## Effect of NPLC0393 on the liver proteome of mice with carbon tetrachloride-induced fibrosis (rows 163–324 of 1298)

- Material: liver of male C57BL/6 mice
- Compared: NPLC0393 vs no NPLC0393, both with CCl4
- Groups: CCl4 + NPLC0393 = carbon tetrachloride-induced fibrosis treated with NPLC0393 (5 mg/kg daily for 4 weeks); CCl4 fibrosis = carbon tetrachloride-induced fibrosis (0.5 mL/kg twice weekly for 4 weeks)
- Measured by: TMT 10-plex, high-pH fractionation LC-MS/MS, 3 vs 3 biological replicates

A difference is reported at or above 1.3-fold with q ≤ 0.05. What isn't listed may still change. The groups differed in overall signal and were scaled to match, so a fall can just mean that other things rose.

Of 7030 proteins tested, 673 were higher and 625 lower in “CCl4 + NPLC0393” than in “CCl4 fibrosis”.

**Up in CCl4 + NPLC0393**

| Symbol | Fold change | Consistent replicates | q |
| --- | --- | --- | --- |
| Coq8a | 2-fold | 3/3 | 0.007 |
| Glo1 | 2-fold | 3/3 | 0.007 |
| Cyp2d10 | 1.9-fold | 3/3 | 0.008 |
| Slc25a1 | 1.9-fold | 3/3 | 0.008 |
| Ptdss2 | 1.9-fold | 3/3 | 0.006 |
| Fn3k | 1.9-fold | 3/3 | 0.006 |
| Arln | 1.9-fold | 3/3 | 0.02 |
| Ces1d | 1.9-fold | 3/3 | 0.007 |
| Ogfod3 | 1.9-fold | 3/3 | 0.01 |
| G6pc1 | 1.9-fold | 3/3 | 0.01 |
| Lrp1b | 1.9-fold | 3/3 | 0.01 |
| Csrp3 | 1.9-fold | 3/3 | 0.006 |
| Phyh | 1.9-fold | 3/3 | 0.006 |
| Ttc39c | 1.9-fold | 3/3 | 0.006 |
| Slirp | 1.8-fold | 3/3 | 0.009 |
| Sephs2 | 1.8-fold | 3/3 | 0.006 |
| Atp5me | 1.8-fold | 3/3 | 0.01 |
| Isoc2a | 1.8-fold | 3/3 | 0.007 |
| Lsm5 | 1.8-fold | 3/3 | 0.02 |
| Isoc2b | 1.8-fold | 3/3 | 0.007 |
| Nipsnap3b | 1.8-fold | 3/3 | 0.006 |
| Ndrg2 | 1.8-fold | 3/3 | 0.009 |
| Lyplal1 | 1.8-fold | 3/3 | 0.009 |
| Dpy19l1 | 1.8-fold | 3/3 | 0.007 |
| Glrx | 1.8-fold | 3/3 | 0.01 |
| Sult1a1 | 1.8-fold | 3/3 | 0.009 |
| Ndrg3 | 1.8-fold | 3/3 | 0.008 |
| Atp5f1b | 1.8-fold | 3/3 | 0.008 |
| Znf106 | 1.8-fold | 3/3 | 0.02 |
| R3hcc1 | 1.8-fold | 3/3 | 0.007 |
| Stk38l | 1.8-fold | 3/3 | 0.006 |
| Tbc1d23 | 1.8-fold | 3/3 | 0.02 |
| Gstk1 | 1.8-fold | 3/3 | 0.009 |
| Gnmt | 1.8-fold | 3/3 | 0.006 |
| Atp5pd | 1.8-fold | 3/3 | 0.01 |
| Angptl6 | 1.8-fold | 3/3 | 0.007 |
| Cyp26a1 | 1.8-fold | 3/3 | 0.03 |
| Gpx1 | 1.8-fold | 3/3 | 0.008 |
| Gys2 | 1.8-fold | 3/3 | 0.006 |
| Tpst1 | 1.8-fold | 3/3 | 0.007 |
| Acsm1 | 1.8-fold | 3/3 | 0.006 |
| Ugt3a2 | 1.8-fold | 3/3 | 0.01 |
| Slc22a23 | 1.8-fold | 3/3 | 0.01 |
| Glrx5 | 1.8-fold | 3/3 | 0.007 |
| Gm4952 | 1.8-fold | 3/3 | 0.006 |
| Prodh | 1.8-fold | 3/3 | 0.006 |
| Mgst3 | 1.7-fold | 3/3 | 0.02 |
| Ca14 | 1.7-fold | 3/3 | 0.007 |
| Akr1c6 | 1.7-fold | 3/3 | 0.006 |
| Slc6a12 | 1.7-fold | 3/3 | 0.006 |
| Abhd11 | 1.7-fold | 3/3 | 0.008 |
| Dyrk2 | 1.7-fold | 3/3 | 0.007 |
| Tmem254 | 1.7-fold | 3/3 | 0.02 |
| Hsbp1 | 1.7-fold | 3/3 | 0.02 |
| Hgd | 1.7-fold | 3/3 | 0.006 |
| Nat8f1 | 1.7-fold | 3/3 | 0.006 |
| Kcnn2 | 1.7-fold | 3/3 | 0.007 |
| Lipa | 1.7-fold | 3/3 | 0.008 |
| Txndc15 | 1.7-fold | 3/3 | 0.009 |
| Pxmp4 | 1.7-fold | 3/3 | 0.01 |
| Slc25a45 | 1.7-fold | 3/3 | 0.006 |
| Cyp27a1 | 1.7-fold | 3/3 | 0.006 |
| Cyp2u1 | 1.7-fold | 3/3 | 0.01 |
| Rad17 | 1.7-fold | 3/3 | 0.007 |
| Ido2 | 1.7-fold | 3/3 | 0.006 |
| Dpyd | 1.7-fold | 3/3 | 0.01 |
| Nat8 | 1.7-fold | 3/3 | 0.006 |
| Ppip5k1 | 1.7-fold | 3/3 | 0.008 |
| Atp5mf | 1.7-fold | 3/3 | 0.007 |
| Nat8f5 | 1.7-fold | 3/3 | 0.02 |
| Phb1 | 1.7-fold | 3/3 | 0.006 |
| Pcbp2 | 1.7-fold | 3/3 | 0.008 |
| Vipr1 | 1.7-fold | 3/3 | 0.007 |
| Pklr | 1.7-fold | 3/3 | 0.02 |
| Dpp7 | 1.7-fold | 3/3 | 0.007 |
| Lrsam1 | 1.7-fold | 3/3 | 0.007 |
| P33monox | 1.7-fold | 3/3 | 0.02 |
| Gas2 | 1.7-fold | 3/3 | 0.02 |
| Mrpl15 | 1.7-fold | 3/3 | 0.006 |
| Atp5mg | 1.7-fold | 3/3 | 0.006 |
| Nqo2 | 1.7-fold | 3/3 | 0.006 |

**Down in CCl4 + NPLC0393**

| Gene | Fold change | Consistent replicates | q |
| --- | --- | --- | --- |
| Cyp2b10 | 1.9-fold | 3/3 | 0.02 |
| Pcolce | 1.9-fold | 3/3 | 0.01 |
| Cers6 | 1.9-fold | 3/3 | 0.006 |
| C1qc | 1.9-fold | 3/3 | 0.02 |
| Jpt1 | 1.9-fold | 3/3 | 0.006 |
| Gsta1 | 1.9-fold | 3/3 | 0.008 |
| Myadm | 1.9-fold | 3/3 | 0.006 |
| Dynll1 | 1.9-fold | 3/3 | 0.006 |
| Ppic | 1.9-fold | 3/3 | 0.008 |
| F10 | 1.9-fold | 3/3 | 0.02 |
| Cd63 | 1.9-fold | 3/3 | 0.006 |
| Efemp2 | 1.9-fold | 3/3 | 0.006 |
| F13a1 | 1.9-fold | 3/3 | 0.006 |
| Ccdc102a | 1.9-fold | 3/3 | 0.04 |
| Serpina3m | 1.8-fold | 3/3 | 0.01 |
| Itih4 | 1.8-fold | 3/3 | 0.01 |
| Flna | 1.8-fold | 3/3 | 0.009 |
| Cfi | 1.8-fold | 3/3 | 0.01 |
| Fn1 | 1.8-fold | 3/3 | 0.006 |
| Alb | 1.8-fold | 3/3 | 0.05 |
| Itga8 | 1.8-fold | 3/3 | 0.006 |
| Gpnmb | 1.8-fold | 3/3 | 0.007 |
| Fgl1 | 1.8-fold | 3/3 | 0.02 |
| Tyrobp | 1.8-fold | 3/3 | 0.02 |
| Tes | 1.8-fold | 3/3 | 0.007 |
| Nes | 1.8-fold | 3/3 | 0.007 |
| Rnf121 | 1.8-fold | 3/3 | 0.01 |
| Col15a1 | 1.8-fold | 3/3 | 0.02 |
| Slc4a1 | 1.8-fold | 3/3 | 0.02 |
| Phlda3 | 1.8-fold | 3/3 | 0.006 |
| P01806 | 1.8-fold | 3/3 | 0.01 |
| Csrp1 | 1.8-fold | 3/3 | 0.01 |
| Hba | 1.8-fold | 3/3 | 0.01 |
| Rbms2 | 1.8-fold | 3/3 | 0.008 |
| Hat1 | 1.8-fold | 3/3 | 0.007 |
| Mpeg1 | 1.8-fold | 3/3 | 0.008 |
| Tmem176a | 1.8-fold | 3/3 | 0.01 |
| Arhgap25 | 1.8-fold | 3/3 | 0.008 |
| Sgo2a | 1.8-fold | 3/3 | 0.04 |
| Mgst1 | 1.8-fold | 3/3 | 0.02 |
| Cdk16 | 1.8-fold | 3/3 | 0.01 |
| Sirpa | 1.8-fold | 3/3 | 0.01 |
| Cfp | 1.8-fold | 3/3 | 0.03 |
| F2r | 1.8-fold | 3/3 | 0.007 |
| Mki67 | 1.8-fold | 3/3 | 0.009 |
| Cd200r1 | 1.7-fold | 3/3 | 0.007 |
| C1qb | 1.7-fold | 3/3 | 0.007 |
| Capg | 1.7-fold | 3/3 | 0.008 |
| Haus7 | 1.7-fold | 3/3 | 0.02 |
| Tagln | 1.7-fold | 3/3 | 0.02 |
| Evl | 1.7-fold | 3/3 | 0.008 |
| Anxa1 | 1.7-fold | 3/3 | 0.006 |
| Ambp | 1.7-fold | 3/3 | 0.02 |
| Gpx3 | 1.7-fold | 3/3 | 0.006 |
| Znf513 | 1.7-fold | 3/3 | 0.009 |
| Dnajc9 | 1.7-fold | 3/3 | 0.008 |
| Igfbp7 | 1.7-fold | 3/3 | 0.006 |
| Cotl1 | 1.7-fold | 3/3 | 0.01 |
| Kiaa0513 | 1.7-fold | 3/3 | 0.01 |
| P3h3 | 1.7-fold | 3/3 | 0.007 |
| Zwint | 1.7-fold | 3/3 | 0.03 |
| Ppp1r14b | 1.7-fold | 3/3 | 0.007 |
| Pmm1 | 1.7-fold | 3/3 | 0.01 |
| Tmed3 | 1.7-fold | 3/3 | 0.01 |
| Hspb1 | 1.7-fold | 3/3 | 0.03 |
| Selenoh | 1.7-fold | 3/3 | 0.006 |
| Tmub2 | 1.7-fold | 3/3 | 0.01 |
| Mmp19 | 1.7-fold | 3/3 | 0.02 |
| Hmox1 | 1.7-fold | 3/3 | 0.01 |
| Cyp39a1 | 1.7-fold | 3/3 | 0.006 |
| Pold3 | 1.7-fold | 3/3 | 0.006 |
| Bnip2 | 1.7-fold | 3/3 | 0.01 |
| Tubb6 | 1.7-fold | 3/3 | 0.006 |
| Serpina3n | 1.7-fold | 3/3 | 0.01 |
| Slc17a9 | 1.7-fold | 3/3 | 0.02 |
| Gsn | 1.7-fold | 3/3 | 0.008 |
| Hgf | 1.7-fold | 3/3 | 0.009 |
| Fam25a | 1.7-fold | 3/3 | 0.05 |
| Myof | 1.7-fold | 3/3 | 0.01 |
| Itgam | 1.7-fold | 3/3 | 0.007 |
| Megf9 | 1.7-fold | 3/3 | 0.01 |